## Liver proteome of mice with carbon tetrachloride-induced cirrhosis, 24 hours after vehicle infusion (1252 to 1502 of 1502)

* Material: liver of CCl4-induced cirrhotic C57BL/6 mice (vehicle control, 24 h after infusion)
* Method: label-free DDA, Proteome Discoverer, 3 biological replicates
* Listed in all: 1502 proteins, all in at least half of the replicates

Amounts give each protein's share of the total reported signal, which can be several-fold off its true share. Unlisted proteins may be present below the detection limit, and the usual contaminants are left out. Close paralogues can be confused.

Gene,Description,Amount (ppm),Seen in
Col6a5,Collagen alpha-5(VI) chain,20,3/3
Eif3k,Eukaryotic translation initiation factor 3 subunit K,20,3/3
Kpna3,Importin subunit alpha-4,19,3/3
Srl,Sarcalumenin,19,3/3
Pxmp2,Peroxisomal membrane protein 2,19,3/3
Pafah1b2,Platelet-activating factor acetylhydrolase IB subunit alpha2,19,3/3
Pgrmc2,Membrane-associated progesterone receptor component 2,19,3/3
Dek,Protein DEK,19,3/3
Cnn3,Calponin-3,19,3/3
Gldc,"Glycine dehydrogenase (decarboxylating), mitochondrial",19,3/3
Pfdn2,Prefoldin subunit 2,19,3/3
Hnrnpd,Heterogeneous nuclear ribonucleoprotein D0,19,2/3
Rab10,Ras-related protein Rab-10,19,3/3
Srp68,Signal recognition particle subunit SRP68,19,3/3
Mat2b,Methionine adenosyltransferase 2 subunit beta,19,3/3
Cela3b,Chymotrypsin-like elastase family member 3B,19,3/3
Actbl2,Beta-actin-like protein 2,19,2/3
Hmga1,High mobility group protein HMG-I/HMG-Y,18,3/3
Slc25a23,Mitochondrial adenyl nucleotide antiporter SLC25A23,18,3/3
Fdxr,"NADPH:adrenodoxin oxidoreductase, mitochondrial",18,3/3
Akr1b7,Aldo-keto reductase family 1 member B7,18,3/3
Abracl,Costars family protein ABRACL,18,3/3
Nnmt,Nicotinamide N-methyltransferase,18,3/3
Ctsf,Cathepsin F,18,3/3
Shtn1,Shootin-1,18,3/3
Fdft1,Squalene synthase,18,3/3
Hnrnpa1,Heterogeneous nuclear ribonucleoprotein A1,18,3/3
Plvap,Plasmalemma vesicle-associated protein,18,3/3
Ptgr2,Prostaglandin reductase 2,18,3/3
Ca1,Carbonic anhydrase 1,18,3/3
Tstd3,Thiosulfate sulfurtransferase/rhodanese-like domain-containing protein 3,18,3/3
Man2a1,Alpha-mannosidase 2,18,3/3
Bckdha,"2-oxoisovalerate dehydrogenase subunit alpha, mitochondrial",18,3/3
Acot2,"Acyl-coenzyme A thioesterase 2, mitochondrial",18,3/3
Hnrnph2,Heterogeneous nuclear ribonucleoprotein H2,18,3/3
Enpp4,Bis(5'-adenosyl)-triphosphatase enpp4,18,3/3
RTRAF,"RNA transcription, translation and transport factor protein",17,3/3
Gne,Bifunctional UDP-N-acetylglucosamine 2-epimerase/N-acetylmannosamine kinase,17,3/3
Dap3,Small ribosomal subunit protein mS29,17,3/3
Tor1aip1,Torsin-1A-interacting protein 1,17,3/3
Ndufs8,"NADH dehydrogenase [ubiquinone] iron-sulfur protein 8, mitochondrial",17,3/3
M6pr,Cation-dependent mannose-6-phosphate receptor,17,3/3
Dctn3,Dynactin subunit 3,17,3/3
Snu13,NHP2-like protein 1,17,2/3
Kif5b,Kinesin-1 heavy chain,17,3/3
Smpdl3a,Cyclic GMP-AMP phosphodiesterase SMPDL3A,17,3/3
Vars1,Valine--tRNA ligase,17,3/3
Hmox2,Heme oxygenase 2,17,3/3
Mri1,Methylthioribose-1-phosphate isomerase,17,3/3
Hsph1,Heat shock protein 105 kDa,17,3/3
Cxadr,Coxsackievirus and adenovirus receptor homolog,16,3/3
Dglucy,"D-glutamate cyclase, mitochondrial",16,2/3
Bnip1,Vesicle transport protein SEC20,16,3/3
Srsf7,Serine/arginine-rich splicing factor 7,16,3/3
Ccdc51,Mitochondrial potassium channel,16,3/3
Ap2a1,AP-2 complex subunit alpha-1,16,3/3
Rprd1b,Regulation of nuclear pre-mRNA domain-containing protein 1B,16,3/3
Mycbp,c-Myc-binding protein,16,3/3
Raly,RNA-binding protein Raly,16,3/3
Pdlim5,PDZ and LIM domain protein 5,16,3/3
Mogs,Mannosyl-oligosaccharide glucosidase,16,3/3
Otub1,Ubiquitin thioesterase OTUB1,15,3/3
Mrrf,"Ribosome-recycling factor, mitochondrial",15,3/3
Bcl2l13,Bcl-2-like protein 13,15,3/3
Diaph1,Protein diaphanous homolog 1,15,3/3
Acp5,Tartrate-resistant acid phosphatase type 5,15,3/3
Ybx1,Y-box-binding protein 1,15,3/3
Fam3c,Protein FAM3C,15,3/3
Snx3,Sorting nexin-3,15,3/3
S100a1,Protein S100-A1,15,3/3
Cast,Calpastatin,14,3/3
Eps15l1,Epidermal growth factor receptor substrate 15-like 1,14,3/3
Nat8f1,N-acetyltransferase 8F1,14,3/3
Golga2,Golgin subfamily A member 2,14,3/3
Khdrbs1,"KH domain-containing, RNA-binding, signal transduction-associated protein 1",14,3/3
Commd3,COMM domain-containing protein 3,14,3/3
Dusp3,Dual specificity protein phosphatase 3,14,3/3
Timm8a1,Mitochondrial import inner membrane translocase subunit Tim8 A,14,3/3
Eny2,Transcription and mRNA export factor ENY2,14,3/3
Ap1g1,AP-1 complex subunit gamma-1,14,3/3
Myh10,Myosin-10,14,3/3
Ctnna2,Catenin alpha-2,14,3/3
Eno3,Beta-enolase,14,3/3
Napg,Gamma-soluble NSF attachment protein,13,3/3
Cers2,Ceramide synthase 2,13,3/3
Pfdn5,Prefoldin subunit 5,13,3/3
Srpra,Signal recognition particle receptor subunit alpha,13,3/3
Nars1,"Asparagine--tRNA ligase, cytoplasmic",13,3/3
Cdc37,Hsp90 co-chaperone Cdc37,13,3/3
Glrx5,"Glutaredoxin-related protein 5, mitochondrial",13,2/3
Tmpo,"Lamina-associated polypeptide 2, isoforms beta/delta/epsilon/gamma",13,2/3
Gpd1l,Glycerol-3-phosphate dehydrogenase 1-like protein,13,3/3
Acsm3,"Acyl-coenzyme A synthetase ACSM3, mitochondrial",13,2/3
Ctnnd1,Catenin delta-1,13,3/3
H2-Q10,"H-2 class I histocompatibility antigen, Q10 alpha chain",13,3/3
Myh14,Myosin-14,13,3/3
Acta2,"Actin, aortic smooth muscle",12,3/3
Cacna2d1,Voltage-dependent calcium channel subunit alpha-2/delta-1,12,3/3
Macf1,"Microtubule-actin cross-linking factor 1, isoforms 1/2/3/4",12,2/3
Itih2,Inter-alpha-trypsin inhibitor heavy chain H2,12,3/3
Clec2d,C-type lectin domain family 2 member D,12,3/3
Apip,Methylthioribulose-1-phosphate dehydratase,12,2/3
Cnpy3,Protein canopy homolog 3,12,3/3
Tmed10,Transmembrane emp24 domain-containing protein 10,12,3/3
Acp2,Lysosomal acid phosphatase,12,3/3
Pcyt2,Ethanolamine-phosphate cytidylyltransferase,12,2/3
Xylb,Xylulose kinase,12,3/3
Galns,N-acetylgalactosamine-6-sulfatase,11,3/3
Cyp4f14,Leukotriene-B4 omega-hydroxylase 3,11,3/3
Efhd2,EF-hand domain-containing protein D2,11,3/3
Esam,Endothelial cell-selective adhesion molecule,11,3/3
Ptgr1,Prostaglandin reductase 1,11,3/3
Ndufa3,NADH dehydrogenase [ubiquinone] 1 alpha subcomplex subunit 3,11,3/3
Gns,N-acetylglucosamine-6-sulfatase,11,3/3
Mylk,"Myosin light chain kinase, smooth muscle",11,3/3
Ufd1,Ubiquitin recognition factor in ER-associated degradation protein 1,11,2/3
Bax,Apoptosis regulator BAX,10,3/3
Eno2,Gamma-enolase,10,3/3
Tat,Tyrosine aminotransferase,10,3/3
Cavin2,Caveolae-associated protein 2,10,3/3
Eps8l2,Epidermal growth factor receptor kinase substrate 8-like protein 2,10,3/3
Mtpn,Myotrophin,10,3/3
Bin1,Myc box-dependent-interacting protein 1,10,3/3
Cops5,COP9 signalosome complex subunit 5,10,3/3
Snx6,Sorting nexin-6,10,3/3
Rai14,Ankycorbin,10,3/3
Gstm6,Glutathione S-transferase Mu 6,9.9,3/3
Psmb8,Proteasome subunit beta type-8,9.8,2/3
Abhd11,sn-1-specific diacylglycerol lipase ABHD11,9.8,2/3
Cp,Ceruloplasmin,9.8,3/3
Commd9,COMM domain-containing protein 9,9.6,3/3
Hm13,Signal peptide peptidase,9.5,2/3
Tspan9,Tetraspanin-9,9.4,3/3
Lamtor1,Ragulator complex protein LAMTOR1,9.3,3/3
Dnpep,Aspartyl aminopeptidase,9.2,3/3
Nup58,Nucleoporin p58/p45,9.2,3/3
Ruvbl1,RuvB-like 1,9.1,3/3
Cpn2,Carboxypeptidase N subunit 2,9,3/3
Samm50,Sorting and assembly machinery component 50 homolog,9,3/3
Akr1b1,Aldo-keto reductase family 1 member B1,8.9,2/3
Phldb2,Pleckstrin homology-like domain family B member 2,8.8,3/3
Hpcal1,Hippocalcin-like protein 1,8.7,3/3
Ppp2cb,Serine/threonine-protein phosphatase 2A catalytic subunit beta isoform,8.6,3/3
Vamp8,Vesicle-associated membrane protein 8,8.6,2/3
Flad1,FAD synthase,8.4,3/3
Tardbp,TAR DNA-binding protein 43,8.4,3/3
Asrgl1,Isoaspartyl peptidase/L-asparaginase,8.2,3/3
Ddx5,Probable ATP-dependent RNA helicase DDX5,8.2,3/3
Mrps31,Small ribosomal subunit protein mS31,8.2,3/3
Pex11a,Peroxisomal membrane protein 11A,8.1,3/3
Hrg,Histidine-rich glycoprotein,8,3/3
Ptbp3,Polypyrimidine tract-binding protein 3,8,3/3
Tsfm,"Elongation factor Ts, mitochondrial",7.8,2/3
Gusb,Beta-glucuronidase,7.7,2/3
Usp9x,Ubiquitin carboxyl-terminal hydrolase 9X,7.6,3/3
Prxl2a,Peroxiredoxin-like 2A,7.6,3/3
Ddc,Aromatic-L-amino-acid decarboxylase,7.5,3/3
Dsp,Desmoplakin,7.5,3/3
Sra1,Steroid receptor RNA activator 1,7.4,3/3
Irf3,Interferon regulatory factor 3,7.4,3/3
Lin7c,Protein lin-7 homolog C,7.4,2/3
Eif2s2,Eukaryotic translation initiation factor 2 subunit 2,7.3,3/3
Sec24a,Protein transport protein Sec24A,7.3,3/3
Edc4,Enhancer of mRNA-decapping protein 4,7.3,3/3
Mavs,Mitochondrial antiviral-signaling protein,7.3,2/3
Eif4a2,Eukaryotic initiation factor 4A-II,7.2,3/3
Psme3,Proteasome activator complex subunit 3,7.1,3/3
Hdhd2,Haloacid dehalogenase-like hydrolase domain-containing protein 2,7,2/3
Ccdc90b,"Coiled-coil domain-containing protein 90B, mitochondrial",6.9,3/3
FAM120A,Constitutive coactivator of PPAR-gamma-like protein 1,6.9,3/3
Gphn,Gephyrin,6.8,2/3
Mrpl53,Large ribosomal subunit protein mL53,6.7,2/3
A1cf,APOBEC1 complementation factor,6.7,2/3
Mlycd,"Malonyl-CoA decarboxylase, mitochondrial",6.6,3/3
Cluh,Clustered mitochondria protein homolog,6.6,3/3
Pfkl,"ATP-dependent 6-phosphofructokinase, liver type",6.4,3/3
Rab6b,Ras-related protein Rab-6B,6.1,2/3
Sh3glb1,Endophilin-B1,6,3/3
Cfl2,Cofilin-2,6,3/3
Scfd1,Sec1 family domain-containing protein 1,5.9,3/3
Arfgap1,ADP-ribosylation factor GTPase-activating protein 1,5.9,3/3
Tom1,Target of Myb1 membrane trafficking protein,5.8,2/3
Hspa1a,Heat shock 70 kDa protein 1A,5.8,2/3
Enpp3,Ectonucleotide pyrophosphatase/phosphodiesterase family member 3,5.8,3/3
Nolc1,Nucleolar and coiled-body phosphoprotein 1,5.7,3/3
Spag9,C-Jun-amino-terminal kinase-interacting protein 4,5.7,2/3
Bag6,Large proline-rich protein BAG6,5.6,3/3
Tspan4,Tetraspanin-4,5.6,3/3
Usp10,Ubiquitin carboxyl-terminal hydrolase 10,5.6,2/3
Hebp1,Heme-binding protein 1,5.5,2/3
Eif3e,Eukaryotic translation initiation factor 3 subunit E,5.3,2/3
Mtus1,Microtubule-associated tumor suppressor 1 homolog,5.3,3/3
Slc25a4,ADP/ATP translocase 1,5.3,2/3
Npl,N-acetylneuraminate lyase,5.2,3/3
G3bp2,Ras GTPase-activating protein-binding protein 2,5.2,2/3
Pex19,Peroxisomal biogenesis factor 19,5.2,2/3
Mtss1,Protein MTSS 1,5.2,3/3
Myo18a,Unconventional myosin-XVIIIa,5.1,3/3
Hook3,Protein Hook homolog 3,5,2/3
Clip1,CAP-Gly domain-containing linker protein 1,5,3/3
Tubb6,Tubulin beta-6 chain,4.8,3/3
Slc3a2,Amino acid transporter heavy chain SLC3A2,4.8,2/3
Isoc2b,Isochorismatase domain-containing protein 2B,4.6,2/3
Sel1l,Protein sel-1 homolog 1,4.6,2/3
Golga5,Golgin subfamily A member 5,4.5,3/3
Jup,Junction plakoglobin,4.4,2/3
Mars1,"Methionine--tRNA ligase, cytoplasmic",4.3,2/3
Hacd2,Very-long-chain (3R)-3-hydroxyacyl-CoA dehydratase 2,4.2,2/3
Kpna1,Importin subunit alpha-5,4.2,3/3
Agt,Angiotensinogen,4.1,2/3
Pitrm1,"Presequence protease, mitochondrial",3.9,3/3
Akt1s1,Proline-rich AKT1 substrate 1,3.9,2/3
Ugt3a1,UDP-glucuronosyltransferase 3A1,3.9,2/3
Eif2b2,Translation initiation factor eIF2B subunit beta,3.9,2/3
Ube2v2,Ubiquitin-conjugating enzyme E2 variant 2,3.8,2/3
Actn3,Alpha-actinin-3,3.7,3/3
Golga3,Golgin subfamily A member 3,3.7,3/3
Eps15,Epidermal growth factor receptor substrate 15,3.7,3/3
Cyp2c55,Cytochrome P450 2C55,3.5,2/3
Commd5,COMM domain-containing protein 5,3.4,2/3
Stam,Signal transducing adapter molecule 1,3.3,2/3
Lmnb2,Lamin-B2,3.3,3/3
Cab39,Calcium-binding protein 39,3.3,3/3
Tmem126a,Transmembrane protein 126A,3.2,2/3
Ciapin1,Anamorsin,3.1,2/3
Sec23ip,SEC23-interacting protein,3,2/3
Plbd2,Putative phospholipase B-like 2,3,3/3
Serpina3m,Serine protease inhibitor A3M,2.9,2/3
Stt3b,Dolichyl-diphosphooligosaccharide--protein glycosyltransferase subunit STT3B,2.7,2/3
Ddx21,Nucleolar RNA helicase 2,2.7,3/3
Hfe,Hereditary hemochromatosis protein homolog,2.7,2/3
Yars2,"Tyrosine--tRNA ligase, mitochondrial",2.6,3/3
Ckmt2,"Creatine kinase S-type, mitochondrial",2.6,2/3
Ap3d1,AP-3 complex subunit delta-1,2.5,3/3
Mtor,Serine/threonine-protein kinase mTOR,2.4,3/3
Spta1,"Spectrin alpha chain, erythrocytic 1",2.4,3/3
Myl3,Myosin light chain 3,2.3,2/3
Prkar2a,cAMP-dependent protein kinase type II-alpha regulatory subunit,2.1,3/3
Rabep1,Rab GTPase-binding effector protein 1,2,2/3
Cttn,Src substrate cortactin,2,2/3
Fcho2,F-BAR domain only protein 2,2,3/3
Ces1e,Carboxylesterase 1E,2,3/3
Actg1,"Actin, cytoplasmic 2",1.9,2/3
Hexa,Beta-hexosaminidase subunit alpha,1.9,2/3
Ggt5,Glutathione hydrolase 5 proenzyme,1.6,3/3
Rbp4,Retinol-binding protein 4,1.6,2/3
Cdv3,Protein CDV3,1.3,2/3
Cyp4a12a,Cytochrome P450 4A12A,1.2,2/3
Krt7,"Keratin, type II cytoskeletal 7",1.1,2/3
Slc25a12,"Electrogenic aspartate/glutamate antiporter SLC25A12, mitochondrial",0.97,2/3
Dnajc5,DnaJ homolog subfamily C member 5,0.58,2/3